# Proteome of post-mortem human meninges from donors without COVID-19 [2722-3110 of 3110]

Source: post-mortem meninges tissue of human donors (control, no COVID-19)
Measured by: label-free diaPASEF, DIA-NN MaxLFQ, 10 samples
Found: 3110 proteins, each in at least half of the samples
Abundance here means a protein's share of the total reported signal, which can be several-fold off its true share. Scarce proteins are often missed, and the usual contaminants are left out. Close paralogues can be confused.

| Gene name | Protein | Share (ppm) | Seen in |
| --- | --- | --- | --- |
| ARGLU1 | Arginine and glutamate-rich protein 1 | 18 | 5/10 |
| SEPTIN10 | Septin-10 | 18 | 6/10 |
| ALDOB | Fructose-bisphosphate aldolase B | 18 | 5/10 |
| NRDC | Nardilysin | 18 | 8/10 |
| PRPH | Peripherin | 18 | 6/10 |
| DOCK1 | Dedicator of cytokinesis protein 1 | 18 | 6/10 |
| XPOT | Exportin-T | 18 | 5/10 |
| COPS7B | COP9 signalosome complex subunit 7b | 18 | 7/10 |
| GOLT1B | Vesicle transport protein GOT1B | 18 | 9/10 |
| PCYOX1L | Prenylcysteine oxidase 1-like | 18 | 7/10 |
| ITM2C | Integral membrane protein 2C | 18 | 7/10 |
| FKBP5 | Peptidyl-prolyl cis-trans isomerase FKBP5 | 18 | 7/10 |
| CALHM2 | Calcium homeostasis modulator protein 2 | 18 | 9/10 |
| DAZAP1 | DAZ-associated protein 1 | 18 | 5/10 |
| LIMA1 | LIM domain and actin-binding protein 1 | 18 | 6/10 |
| PRPF40A | Pre-mRNA-processing factor 40 homolog A | 18 | 7/10 |
| ARAF | Serine/threonine-protein kinase A-Raf | 17 | 9/10 |
| WDR81 | WD repeat-containing protein 81 | 17 | 8/10 |
| POFUT2 | GDP-fucose protein O-fucosyltransferase 2 | 17 | 6/10 |
| DBNL | Drebrin-like protein | 17 | 6/10 |
| CUTC | Copper homeostasis protein cutC homolog | 17 | 7/10 |
| ARFGEF2 | Brefeldin A-inhibited guanine nucleotide-exchange protein 2 | 17 | 7/10 |
| SRPRB | Signal recognition particle receptor subunit beta | 17 | 7/10 |
| TNKS1BP1 | 182 kDa tankyrase-1-binding protein | 17 | 6/10 |
| CCDC80 | Coiled-coil domain-containing protein 80 | 17 | 6/10 |
| MED23 | Mediator of RNA polymerase II transcription subunit 23 | 17 | 6/10 |
| EIF2AK2 | Interferon-induced, double-stranded RNA-activated protein kinase | 17 | 7/10 |
| TAOK1 | Serine/threonine-protein kinase TAO1 | 17 | 7/10 |
| NFIC | Nuclear factor 1 C-type | 17 | 7/10 |
| SRRT | Serrate RNA effector molecule homolog | 17 | 6/10 |
| PLIN3 | Perilipin-3 | 17 | 6/10 |
| DERL1 | Derlin-1 | 17 | 7/10 |
| MAP2 | Microtubule-associated protein 2 | 17 | 5/10 |
| PPP6R3 | Serine/threonine-protein phosphatase 6 regulatory subunit 3 | 17 | 5/10 |
| FBP1 | Fructose-1,6-bisphosphatase 1 | 17 | 7/10 |
| CNTFR | Ciliary neurotrophic factor receptor subunit alpha | 17 | 5/10 |
| PLXNA2 | Plexin-A2 | 17 | 7/10 |
| ADPGK | ADP-dependent glucokinase | 17 | 8/10 |
| PIGK | GPI-anchor transamidase | 17 | 7/10 |
| VPS4B | Vacuolar protein sorting-associated protein 4B | 17 | 6/10 |
| SPECC1L | Cytospin-A | 17 | 8/10 |
| C2CD5 | C2 domain-containing protein 5 | 17 | 6/10 |
| RIDA | 2-iminobutanoate/2-iminopropanoate deaminase | 17 | 5/10 |
| PRKCB | Protein kinase C beta type | 17 | 9/10 |
| CPSF1 | Cleavage and polyadenylation specificity factor subunit 1 | 17 | 8/10 |
| PHLDB1 | Pleckstrin homology-like domain family B member 1 | 17 | 6/10 |
| OSBPL9 | Oxysterol-binding protein-related protein 9 | 17 | 7/10 |
| THYN1 | Thymocyte nuclear protein 1 | 16 | 6/10 |
| TMED5 | Transmembrane emp24 domain-containing protein 5 | 16 | 6/10 |
| PON3 | Serum paraoxonase/lactonase 3 | 16 | 6/10 |
| CASQ2 | Calsequestrin-2 | 16 | 5/10 |
| SLC27A4 | Long-chain fatty acid transport protein 4 | 16 | 7/10 |
| RIGI | Antiviral innate immune response receptor RIG-I | 16 | 8/10 |
| PSME3 | Proteasome activator complex subunit 3 | 16 | 9/10 |
| RBM12 | RNA-binding protein 12 | 16 | 6/10 |
| B3GAT3 | Galactosylgalactosylxylosylprotein 3-beta-glucuronosyltransferase 3 | 16 | 7/10 |
| PURB | Transcriptional regulator protein Pur-beta | 16 | 7/10 |
| MRI1 | Methylthioribose-1-phosphate isomerase | 16 | 6/10 |
| DPM3 | Dolichol-phosphate mannosyltransferase subunit 3 | 16 | 7/10 |
| SUGT1 | Protein SGT1 homolog | 16 | 5/10 |
| F11R | Junctional adhesion molecule A | 16 | 6/10 |
| ARHGAP4 | Rho GTPase-activating protein 4 | 16 | 7/10 |
| HDGFL3 | Hepatoma-derived growth factor-related protein 3 | 16 | 6/10 |
| ABLIM1 | Actin-binding LIM protein 1 | 16 | 6/10 |
| FBXO22 | F-box only protein 22 | 16 | 7/10 |
| CPOX | Oxygen-dependent coproporphyrinogen-III oxidase, mitochondrial | 16 | 6/10 |
| TMEM167A | Protein kish-A | 16 | 5/10 |
| FAM98B | Protein FAM98B | 16 | 8/10 |
| MAP1S | Microtubule-associated protein 1S | 16 | 7/10 |
| WDR11 | WD repeat-containing protein 11 | 16 | 7/10 |
| NHSL2 | NHS-like protein 2 | 15 | 7/10 |
| INPP5K | Inositol polyphosphate 5-phosphatase K | 15 | 6/10 |
| P4HA1 | Prolyl 4-hydroxylase subunit alpha-1 | 15 | 6/10 |
| TRNT1 | CCA tRNA nucleotidyltransferase 1, mitochondrial | 15 | 6/10 |
| MRPL38 | Large ribosomal subunit protein mL38 | 15 | 7/10 |
| LRRFIP1 | Leucine-rich repeat flightless-interacting protein 1 | 15 | 7/10 |
| PYCARD | Apoptosis-associated speck-like protein containing a CARD | 15 | 7/10 |
| NDUFS7 | NADH dehydrogenase [ubiquinone] iron-sulfur protein 7, mitochondrial | 15 | 7/10 |
| TMPO | Lamina-associated polypeptide 2, isoform alpha | 15 | 6/10 |
| ABI3 | ABI gene family member 3 | 15 | 6/10 |
| MX2 | Interferon-induced GTP-binding protein Mx2 | 15 | 7/10 |
| MARS1 | Methionine--tRNA ligase, cytoplasmic | 15 | 6/10 |
| FABP1 | Fatty acid-binding protein, liver | 15 | 5/10 |
| PSMG1 | Proteasome assembly chaperone 1 | 15 | 5/10 |
| HLA-DMB | HLA class II histocompatibility antigen, DM beta chain | 15 | 6/10 |
| TOMM40 | Mitochondrial import receptor subunit TOM40 homolog | 15 | 8/10 |
| GNA12 | Guanine nucleotide-binding protein subunit alpha-12 | 15 | 7/10 |
| CFAP20 | Cilia- and flagella-associated protein 20 | 15 | 7/10 |
| CDK5RAP3 | CDK5 regulatory subunit-associated protein 3 | 15 | 6/10 |
| MEAK7 | MTOR-associated protein MEAK7 | 15 | 9/10 |
| DOCK7 | Dedicator of cytokinesis protein 7 | 15 | 9/10 |
| SULT1A3/SULT1A4 | Sulfotransferase 1A3 | 15 | 5/10 |
| MYO1G | Unconventional myosin-Ig | 15 | 6/10 |
| CERS4 | Ceramide synthase 4 | 15 | 8/10 |
| DENND4C | DENN domain-containing protein 4C | 15 | 7/10 |
| PTK7 | Inactive tyrosine-protein kinase 7 | 15 | 7/10 |
| EXOSC2 | Exosome complex component RRP4 | 15 | 8/10 |
| ARMT1 | Damage-control phosphatase ARMT1 | 15 | 5/10 |
| ABHD4 | (Lyso)-N-acylphosphatidylethanolamine lipase | 15 | 8/10 |
| GOLM2 | Protein GOLM2 | 15 | 6/10 |
| PLBD1 | Phospholipase B-like 1 | 15 | 7/10 |
| TNFRSF6B | Tumor necrosis factor receptor superfamily member 6B | 15 | 7/10 |
| CXorf38 | Uncharacterized protein CXorf38 | 15 | 5/10 |
| TOR1A | Torsin-1A | 15 | 7/10 |
| EML2 | Echinoderm microtubule-associated protein-like 2 | 15 | 5/10 |
| RPL38 | Large ribosomal subunit protein eL38 | 15 | 5/10 |
| MPC2 | Mitochondrial pyruvate carrier 2 | 15 | 6/10 |
| MFNG | Beta-1,3-N-acetylglucosaminyltransferase manic fringe | 15 | 7/10 |
| SFXN1 | Sideroflexin-1 | 14 | 6/10 |
| MYBBP1A | Myb-binding protein 1A | 14 | 5/10 |
| MAN2B2 | Epididymis-specific alpha-mannosidase | 14 | 6/10 |
| SRP68 | Signal recognition particle subunit SRP68 | 14 | 7/10 |
| SIGLEC1 | Sialoadhesin | 14 | 5/10 |
| FCHO2 | F-BAR domain only protein 2 | 14 | 6/10 |
| RAP2C | Ras-related protein Rap-2c | 14 | 5/10 |
| CTBS | Di-N-acetylchitobiase | 14 | 5/10 |
| PACS1 | Phosphofurin acidic cluster sorting protein 1 | 14 | 9/10 |
| PALM2AKAP2 | PALM2-AKAP2 fusion protein | 14 | 5/10 |
| NMT1 | Glycylpeptide N-tetradecanoyltransferase 1 | 14 | 7/10 |
| IGFBP4 | Insulin-like growth factor-binding protein 4 | 14 | 5/10 |
| RABGGTA | Geranylgeranyl transferase type-2 subunit alpha | 14 | 5/10 |
| OGA | Protein O-GlcNAcase | 14 | 5/10 |
| FHL3 | Four and a half LIM domains protein 3 | 14 | 5/10 |
| SNRPB2 | U2 small nuclear ribonucleoprotein B'' | 14 | 6/10 |
| LRRC20 | Leucine-rich repeat-containing protein 20 | 14 | 5/10 |
| CETN2 | Centrin-2 | 14 | 6/10 |
| CTPS2 | CTP synthase 2 | 14 | 5/10 |
| DCAF1 | DDB1- and CUL4-associated factor 1 | 14 | 5/10 |
| HFE | Hereditary hemochromatosis protein | 14 | 7/10 |
| ZG16 | Zymogen granule membrane protein 16 | 14 | 6/10 |
| TXNDC17 | Thioredoxin domain-containing protein 17 | 14 | 5/10 |
| PLGRKT | Plasminogen receptor (KT) | 14 | 5/10 |
| ACTN2 | Alpha-actinin-2 | 14 | 6/10 |
| CPSF7 | Cleavage and polyadenylation specificity factor subunit 7 | 14 | 8/10 |
| ARHGAP9 | Rho GTPase-activating protein 9 | 14 | 8/10 |
| POLR2B | DNA-directed RNA polymerase II subunit RPB2 | 14 | 6/10 |
| MID1 | E3 ubiquitin-protein ligase Midline-1 | 14 | 6/10 |
| BID | BH3-interacting domain death agonist | 14 | 6/10 |
| RPRD1B | Regulation of nuclear pre-mRNA domain-containing protein 1B | 14 | 5/10 |
| LSM7 | U6 snRNA-associated Sm-like protein LSm7 | 14 | 5/10 |
| TBCC | Tubulin-specific chaperone C | 14 | 7/10 |
| ADAR | Double-stranded RNA-specific adenosine deaminase | 14 | 6/10 |
| SNTB1 | Beta-1-syntrophin | 14 | 7/10 |
| EDF1 | Endothelial differentiation-related factor 1 | 14 | 5/10 |
| IRGQ | Immunity-related GTPase family Q protein | 14 | 5/10 |
| SAFB | Scaffold attachment factor B1 | 14 | 7/10 |
| CDIPT | CDP-diacylglycerol--inositol 3-phosphatidyltransferase | 14 | 5/10 |
| DNAJC8 | DnaJ homolog subfamily C member 8 | 14 | 6/10 |
| NAGLU | Alpha-N-acetylglucosaminidase | 13 | 6/10 |
| MPZL1 | Myelin protein zero-like protein 1 | 13 | 5/10 |
| NEO1 | Neogenin | 13 | 5/10 |
| DHX30 | ATP-dependent RNA helicase DHX30 | 13 | 6/10 |
| MROH1 | Maestro heat-like repeat-containing protein family member 1 | 13 | 7/10 |
| CSNK1D/CSNK1E | Casein kinase I isoform delta | 13 | 5/10 |
| MIA | Melanoma-derived growth regulatory protein | 13 | 6/10 |
| NDEL1/NDE1 | Nuclear distribution protein nudE-like 1 | 13 | 8/10 |
| AGFG2 | Arf-GAP domain and FG repeat-containing protein 2 | 13 | 5/10 |
| NUP98 | Nuclear pore complex protein Nup98-Nup96 | 13 | 5/10 |
| CD248 | Endosialin | 13 | 7/10 |
| IFI16 | Gamma-interferon-inducible protein 16 | 13 | 6/10 |
| PCSK9 | Proprotein convertase subtilisin/kexin type 9 | 13 | 7/10 |
| SIDT2 | SID1 transmembrane family member 2 | 13 | 8/10 |
| TTC1 | Tetratricopeptide repeat protein 1 | 13 | 7/10 |
| LIG3 | DNA ligase 3 | 13 | 6/10 |
| TNPO3 | Transportin-3 | 13 | 7/10 |
| CDH13 | Cadherin-13 | 13 | 5/10 |
| EXOC8 | Exocyst complex component 8 | 13 | 5/10 |
| PI16 | Peptidase inhibitor 16 | 13 | 7/10 |
| INPPL1 | Phosphatidylinositol 3,4,5-trisphosphate 5-phosphatase 2 | 13 | 6/10 |
| DPY19L3 | Protein C-mannosyl-transferase DPY19L3 | 13 | 6/10 |
| TOR4A | Torsin-4A | 13 | 7/10 |
| GFM1 | Elongation factor G, mitochondrial | 13 | 5/10 |
| NUCKS1 | Nuclear ubiquitous casein and cyclin-dependent kinase substrate 1 | 13 | 5/10 |
| PAPSS2 | Bifunctional 3'-phosphoadenosine 5'-phosphosulfate synthase 2 | 13 | 5/10 |
| ANO10 | Anoctamin-10 | 13 | 5/10 |
| MICAL1 | [F-actin]-monooxygenase MICAL1 | 13 | 6/10 |
| COQ5 | 2-methoxy-6-polyprenyl-1,4-benzoquinol methylase, mitochondrial | 13 | 7/10 |
| CPSF6 | Cleavage and polyadenylation specificity factor subunit 6 | 13 | 5/10 |
| TM9SF3 | Transmembrane 9 superfamily member 3 | 13 | 6/10 |
| SIPA1L1 | Signal-induced proliferation-associated 1-like protein 1 | 13 | 5/10 |
| PRF1 | Perforin-1 | 13 | 6/10 |
| GLRX | Glutaredoxin-1 | 13 | 7/10 |
| PTDSS1 | Phosphatidylserine synthase 1 | 13 | 6/10 |
| BCL2L13 | Bcl-2-like protein 13 | 13 | 5/10 |
| GGA1 | ADP-ribosylation factor-binding protein GGA1 | 12 | 5/10 |
| KPNA3 | Importin subunit alpha-4 | 12 | 8/10 |
| RETREG3 | Reticulophagy regulator 3 | 12 | 6/10 |
| INPP4A | Inositol polyphosphate-4-phosphatase type I A | 12 | 5/10 |
| DCAF8 | DDB1- and CUL4-associated factor 8 | 12 | 6/10 |
| HDHD5 | Haloacid dehalogenase-like hydrolase domain-containing 5 | 12 | 6/10 |
| P2RX7 | P2X purinoceptor 7 | 12 | 5/10 |
| NPLOC4 | Nuclear protein localization protein 4 homolog | 12 | 5/10 |
| TMEM33 | Transmembrane protein 33 | 12 | 6/10 |
| NAA16/NAA15 | N-alpha-acetyltransferase 16, NatA auxiliary subunit | 12 | 6/10 |
| CEACAM6 | Cell adhesion molecule CEACAM6 | 12 | 5/10 |
| RAB11FIP5 | Rab11 family-interacting protein 5 | 12 | 6/10 |
| KCMF1 | E3 ubiquitin-protein ligase KCMF1 | 12 | 10/10 |
| MRPL58 | Large ribosomal subunit protein mL62 | 12 | 6/10 |
| SMS | Spermine synthase | 12 | 5/10 |
| SPPL2A | Signal peptide peptidase-like 2A | 12 | 7/10 |
| SKIC2 | Superkiller complex protein 2 | 12 | 6/10 |
| FRYL | Protein furry homolog-like | 12 | 7/10 |
| PYCR3 | Pyrroline-5-carboxylate reductase 3 | 12 | 6/10 |
| MRPL23 | Large ribosomal subunit protein uL23m | 12 | 6/10 |
| MMP8 | Neutrophil collagenase | 12 | 6/10 |
| COQ9 | Ubiquinone biosynthesis protein COQ9, mitochondrial | 12 | 7/10 |
| SYNGAP1 | Ras/Rap GTPase-activating protein SynGAP | 12 | 5/10 |
| LACTB | Serine beta-lactamase-like protein LACTB, mitochondrial | 12 | 8/10 |
| VIPAS39 | Spermatogenesis-defective protein 39 homolog | 12 | 6/10 |
| MRPL15 | Large ribosomal subunit protein uL15m | 12 | 6/10 |
| PLAC9 | Placenta-specific protein 9 | 12 | 5/10 |
| NDUFA12 | NADH dehydrogenase [ubiquinone] 1 alpha subcomplex subunit 12 | 12 | 5/10 |
| PTP4A1 | Protein tyrosine phosphatase type IVA 1 | 12 | 5/10 |
| CCDC127 | Coiled-coil domain-containing protein 127 | 12 | 5/10 |
| CHORDC1 | Cysteine and histidine-rich domain-containing protein 1 | 12 | 5/10 |
| AP3M1 | AP-3 complex subunit mu-1 | 12 | 5/10 |
| NUP188 | Nucleoporin NUP188 | 12 | 7/10 |
| PRTFDC1 | Phosphoribosyltransferase domain-containing protein 1 | 12 | 5/10 |
| RAB5A | Ras-related protein Rab-5A | 11 | 5/10 |
| LSM2 | U6 snRNA-associated Sm-like protein LSm2 | 11 | 5/10 |
| EMC2 | ER membrane protein complex subunit 2 | 11 | 5/10 |
| ABCF3 | ATP-binding cassette sub-family F member 3 | 11 | 6/10 |
| AARSD1 | Alanyl-tRNA editing protein Aarsd1 | 11 | 5/10 |
| DCAKD | Dephospho-CoA kinase domain-containing protein | 11 | 6/10 |
| AKT1 | RAC-alpha serine/threonine-protein kinase | 11 | 5/10 |
| PKP4/CTNND2 | Plakophilin-4 | 11 | 8/10 |
| ARFGAP2 | ADP-ribosylation factor GTPase-activating protein 2 | 11 | 5/10 |
| RGPD8/RGPD5 | RANBP2-like and GRIP domain-containing protein 8 | 11 | 6/10 |
| IGKV2-40/IGKV2D-40 | Immunoglobulin kappa variable 2-40 | 11 | 5/10 |
| ATP9A | Probable phospholipid-transporting ATPase IIA | 11 | 7/10 |
| SEC13 | Protein SEC13 homolog | 11 | 6/10 |
| NELFB | Negative elongation factor B | 11 | 7/10 |
| POLDIP2 | Polymerase delta-interacting protein 2 | 11 | 5/10 |
| MRPL39 | Large ribosomal subunit protein mL39 | 11 | 6/10 |
| NOL3 | Nucleolar protein 3 | 11 | 6/10 |
| MRPL24 | Large ribosomal subunit protein uL24m | 11 | 5/10 |
| EIF4H | Eukaryotic translation initiation factor 4H | 11 | 5/10 |
| CHST13 | Carbohydrate sulfotransferase 13 | 11 | 5/10 |
| NEDD4 | E3 ubiquitin-protein ligase NEDD4 | 11 | 9/10 |
| PTPRU | Receptor-type tyrosine-protein phosphatase U | 11 | 5/10 |
| CCAR1 | Cell division cycle and apoptosis regulator protein 1 | 11 | 6/10 |
| RASAL3 | RAS protein activator like-3 | 11 | 5/10 |
| MTARC2 | Mitochondrial amidoxime reducing component 2 | 11 | 5/10 |
| EXOC6B | Exocyst complex component 6B | 11 | 7/10 |
| PNN | Pinin | 11 | 5/10 |
| TRADD | Tumor necrosis factor receptor type 1-associated DEATH domain protein | 11 | 5/10 |
| PXDN | Peroxidasin homolog | 11 | 7/10 |
| EXOSC5 | Exosome complex component RRP46 | 11 | 7/10 |
| LRRC40 | Leucine-rich repeat-containing protein 40 | 10 | 6/10 |
| IGHV2-70 | Immunoglobulin heavy variable 2-70 | 10 | 5/10 |
| GOLGA2 | Golgin subfamily A member 2 | 10 | 9/10 |
| ERC2/ERC1 | ERC protein 2 | 10 | 6/10 |
| TGFB2 | Transforming growth factor beta-2 proprotein | 10 | 8/10 |
| SCRIB | Protein scribble homolog | 10 | 5/10 |
| VPS51 | Vacuolar protein sorting-associated protein 51 homolog | 10 | 6/10 |
| RAB13 | Ras-related protein Rab-13 | 10 | 6/10 |
| NRF1 | Nuclear respiratory factor 1 | 10 | 5/10 |
| NAALAD2 | N-acetylated-alpha-linked acidic dipeptidase 2 | 10 | 5/10 |
| MZB1 | Marginal zone B- and B1-cell-specific protein | 10 | 5/10 |
| MATN2 | Matrilin-2 | 10 | 5/10 |
| UVRAG | UV radiation resistance-associated gene protein | 10 | 5/10 |
| TUBGCP2 | Gamma-tubulin complex component 2 | 10 | 7/10 |
| SUPT5H | Transcription elongation factor SPT5 | 10 | 5/10 |
| ARHGAP26 | Rho GTPase-activating protein 26 | 10 | 6/10 |
| C8orf82 | UPF0598 protein C8orf82 | 9.9 | 7/10 |
| LPAR1 | Lysophosphatidic acid receptor 1 | 9.9 | 6/10 |
| OSBPL11 | Oxysterol-binding protein-related protein 11 | 9.9 | 6/10 |
| GP9 | Platelet glycoprotein IX | 9.8 | 6/10 |
| BAIAP2 | BAR/IMD domain-containing adapter protein 2 | 9.8 | 6/10 |
| TUBB4A | Tubulin beta-4A chain | 9.8 | 5/10 |
| HEMK2 | Methyltransferase HEMK2 | 9.8 | 9/10 |
| PAXX | Protein PAXX | 9.6 | 5/10 |
| PDE6D | Retinal rod rhodopsin-sensitive cGMP 3',5'-cyclic phosphodiesterase subunit delta | 9.6 | 6/10 |
| SLC12A9 | Solute carrier family 12 member 9 | 9.5 | 5/10 |
| CCDC124 | Coiled-coil domain-containing protein 124 | 9.5 | 5/10 |
| GPT | Alanine aminotransferase 1 | 9.5 | 5/10 |
| FECH | Ferrochelatase, mitochondrial | 9.4 | 5/10 |
| DENND10P1/DENND10 | Putative DENN domain-containing protein 10 B | 9.4 | 5/10 |
| UFD1 | Ubiquitin recognition factor in ER-associated degradation protein 1 | 9.3 | 5/10 |
| TAP2 | Antigen peptide transporter 2 | 9.3 | 5/10 |
| TIMM8B | Mitochondrial import inner membrane translocase subunit Tim8 B | 9.3 | 6/10 |
| WNT16 | Protein Wnt-16 | 9.3 | 6/10 |
| TBK1 | Serine/threonine-protein kinase TBK1 | 9.3 | 8/10 |
| NXN | Nucleoredoxin | 9.2 | 5/10 |
| PODNL1 | Podocan-like protein 1 | 9.2 | 5/10 |
| INPP5A | Inositol polyphosphate-5-phosphatase A | 9.1 | 5/10 |
| LACTB2 | Endoribonuclease LACTB2 | 9.1 | 6/10 |
| EIF2B4 | Translation initiation factor eIF2B subunit delta | 9 | 7/10 |
| CA11 | Carbonic anhydrase-related protein 11 | 9 | 7/10 |
| GSTM5 | Glutathione S-transferase Mu 5 | 8.9 | 5/10 |
| VPS53 | Vacuolar protein sorting-associated protein 53 homolog | 8.9 | 8/10 |
| PHYKPL | 5-phosphohydroxy-L-lysine phospho-lyase | 8.8 | 5/10 |
| PTPN1 | Tyrosine-protein phosphatase non-receptor type 1 | 8.8 | 5/10 |
| SYT1 | Synaptotagmin-1 | 8.8 | 5/10 |
| NFYC | Nuclear transcription factor Y subunit gamma | 8.8 | 6/10 |
| TM9SF2 | Transmembrane 9 superfamily member 2 | 8.7 | 5/10 |
| MIOS | GATOR2 complex protein MIOS | 8.7 | 5/10 |
| LRRC8A | Volume-regulated anion channel subunit LRRC8A | 8.6 | 6/10 |
| CDH11 | Cadherin-11 | 8.4 | 5/10 |
| STXBP2 | Syntaxin-binding protein 2 | 8.4 | 6/10 |
| RRM2B | Ribonucleoside-diphosphate reductase subunit M2 B | 8.3 | 5/10 |
| GP6 | Platelet glycoprotein VI | 8.3 | 5/10 |
| PAPPA | Pappalysin-1 | 8.3 | 5/10 |
| NUP210 | Nuclear pore membrane glycoprotein 210 | 8.2 | 5/10 |
| NDUFAF4 | NADH dehydrogenase [ubiquinone] 1 alpha subcomplex assembly factor 4 | 8.2 | 5/10 |
| ILVBL | 2-hydroxyacyl-CoA lyase 2 | 8.1 | 6/10 |
| DLG3 | Disks large homolog 3 | 8.1 | 8/10 |
| MRPS22 | Small ribosomal subunit protein mS22 | 8.1 | 5/10 |
| DRG1 | Developmentally-regulated GTP-binding protein 1 | 8.1 | 5/10 |
| LRRC25 | Leucine-rich repeat-containing protein 25 | 8.1 | 5/10 |
| VCPIP1 | Deubiquitinating protein VCPIP1 | 8 | 5/10 |
| STX16 | Syntaxin-16 | 8 | 7/10 |
| C1QTNF4 | Complement C1q tumor necrosis factor-related protein 4 | 8 | 5/10 |
| PDS5B | Sister chromatid cohesion protein PDS5 homolog B | 7.9 | 6/10 |
| HECTD1 | E3 ubiquitin-protein ligase HECTD1 | 7.9 | 5/10 |
| SLC4A7 | Sodium bicarbonate cotransporter 3 | 7.9 | 7/10 |
| PPP1CA | Serine/threonine-protein phosphatase PP1-alpha catalytic subunit | 7.9 | 5/10 |
| GPC4 | Glypican-4 | 7.9 | 7/10 |
| AQP1 | Aquaporin-1 | 7.8 | 5/10 |
| MRPL48 | Large ribosomal subunit protein mL48 | 7.8 | 5/10 |
| SEC61B | Protein transport protein Sec61 subunit beta | 7.8 | 5/10 |
| IGHV1-24 | Immunoglobulin heavy variable 1-24 | 7.8 | 5/10 |
| SRRM1 | Serine/arginine repetitive matrix protein 1 | 7.8 | 8/10 |
| VPS37C | Vacuolar protein sorting-associated protein 37C | 7.7 | 5/10 |
| RPA2 | Replication protein A 32 kDa subunit | 7.7 | 7/10 |
| CHRDL1 | Chordin-like protein 1 | 7.5 | 5/10 |
| TNPO2 | Transportin-2 | 7.5 | 6/10 |
| PLPP3 | Phospholipid phosphatase 3 | 7.5 | 5/10 |
| PIAS2 | E3 SUMO-protein ligase PIAS2 | 7.5 | 6/10 |
| ADCY2 | Adenylate cyclase type 2 | 7.4 | 5/10 |
| RAE1 | mRNA export factor RAE1 | 7.4 | 6/10 |
| OCIAD1 | OCIA domain-containing protein 1 | 7.4 | 5/10 |
| SRPRA | Signal recognition particle receptor subunit alpha | 7.4 | 5/10 |
| TRMT112 | Multifunctional methyltransferase subunit TRM112-like protein | 7.4 | 6/10 |
| SHC1 | SHC-transforming protein 1 | 7.2 | 5/10 |
| NCKAP1L | Nck-associated protein 1-like | 7.2 | 5/10 |
| SMARCA2 | SWI/SNF-related matrix-associated actin-dependent regulator of chromatin subfamily A member 2 | 7.2 | 5/10 |
| GSDME | Gasdermin-E | 7.1 | 5/10 |
| RBKS | Ribokinase | 7.1 | 5/10 |
| COPG2 | Coatomer subunit gamma-2 | 7 | 5/10 |
| PCSK5 | Proprotein convertase subtilisin/kexin type 5 | 6.9 | 5/10 |
| NLN | Neurolysin, mitochondrial | 6.9 | 5/10 |
| DLG1 | Disks large homolog 1 | 6.7 | 5/10 |
| PAAF1 | Proteasomal ATPase-associated factor 1 | 6.7 | 5/10 |
| NCBP1 | Nuclear cap-binding protein subunit 1 | 6.7 | 7/10 |
| CUL7 | Cullin-7 | 6.6 | 6/10 |
| ANTXR2 | Anthrax toxin receptor 2 | 6.5 | 6/10 |
| LRRC14 | Leucine-rich repeat-containing protein 14 | 6.5 | 7/10 |
| NR2F1/NR2F2 | COUP transcription factor 1 | 6.5 | 6/10 |
| LEMD3 | Inner nuclear membrane protein Man1 | 6.3 | 6/10 |
| SEC24B | Protein transport protein Sec24B | 6.2 | 5/10 |
| STIM1 | Stromal interaction molecule 1 | 6 | 5/10 |
| PPP4R1 | Serine/threonine-protein phosphatase 4 regulatory subunit 1 | 6 | 5/10 |
| SLC25A6 | ADP/ATP translocase 3 | 6 | 5/10 |
| NPEPL1 | Probable aminopeptidase NPEPL1 | 6 | 6/10 |
| TIMM50 | Mitochondrial import inner membrane translocase subunit TIM50 | 5.9 | 6/10 |
| ANP32E | Acidic leucine-rich nuclear phosphoprotein 32 family member E | 5.9 | 5/10 |
| TRIP12 | E3 ubiquitin-protein ligase TRIP12 | 5.8 | 6/10 |
| GXYLT1 | Glucoside xylosyltransferase 1 | 5.8 | 6/10 |
| MIF4GD | MIF4G domain-containing protein | 5.7 | 5/10 |
| HERC4 | Probable E3 ubiquitin-protein ligase HERC4 | 5.7 | 5/10 |
| SPHK2 | Sphingosine kinase 2 | 5.7 | 7/10 |
| SVIL | Supervillin | 5.7 | 5/10 |
| IGKV2-29 | Immunoglobulin kappa variable 2-29 | 5.7 | 5/10 |
| USP11 | Ubiquitin carboxyl-terminal hydrolase 11 | 5.5 | 5/10 |
| GLB1 | Beta-galactosidase | 5.4 | 7/10 |
| ALG11 | GDP-Man:Man(3)GlcNAc(2)-PP-Dol alpha-1,2-mannosyltransferase | 5.4 | 7/10 |
| ZW10 | Centromere/kinetochore protein zw10 homolog | 5.3 | 5/10 |
| PAK1 | Serine/threonine-protein kinase PAK 1 | 5.3 | 5/10 |
| MRPL47 | Large ribosomal subunit protein uL29m | 5.1 | 5/10 |
| NUP85 | Nuclear pore complex protein Nup85 | 5 | 7/10 |
| SBF1 | Myotubularin-related protein 5 | 5 | 7/10 |
| ACOX3 | Peroxisomal acyl-coenzyme A oxidase 3 | 4.9 | 5/10 |
| RHBDD2 | Rhomboid domain-containing protein 2 | 4.8 | 5/10 |
| SGCB | Beta-sarcoglycan | 4.8 | 5/10 |
| ARHGEF1 | Rho guanine nucleotide exchange factor 1 | 4.7 | 5/10 |
| DHX16 | Pre-mRNA-splicing factor ATP-dependent RNA helicase DHX16 | 4.7 | 5/10 |
| ERH | Enhancer of rudimentary homolog | 4.6 | 5/10 |
| C2CD2L | Phospholipid transfer protein C2CD2L | 4.6 | 5/10 |
| FBLIM1 | Filamin-binding LIM protein 1 | 4.5 | 5/10 |
| LRRC41 | Leucine-rich repeat-containing protein 41 | 4 | 5/10 |
| MAN2A1 | Alpha-mannosidase 2 | 3.9 | 5/10 |
| ATP2C1 | Calcium-transporting ATPase type 2C member 1 | 3.8 | 5/10 |
| NDUFB5 | NADH dehydrogenase [ubiquinone] 1 beta subcomplex subunit 5, mitochondrial | 3.8 | 5/10 |
| RRP12 | RRP12-like protein | 3.6 | 5/10 |
| PARP4 | Protein mono-ADP-ribosyltransferase PARP4 | 3.5 | 5/10 |
| TMEM132A | Transmembrane protein 132A | 3.1 | 5/10 |
| SLC41A3 | Solute carrier family 41 member 3 | 3.1 | 6/10 |
| PTPMT1 | Phosphatidylglycerophosphatase and protein-tyrosine phosphatase 1 | 2.7 | 6/10 |